Title: Trxr-1 (Thioredoxin reductase), Apis mellifera

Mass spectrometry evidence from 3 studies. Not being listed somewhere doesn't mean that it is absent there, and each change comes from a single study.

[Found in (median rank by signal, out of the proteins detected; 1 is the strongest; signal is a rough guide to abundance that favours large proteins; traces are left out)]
whole body  #140 of 1700 (1 study)
antenna  #100 of 380 (1 study)
sperm  #570 of 3400 (1 study)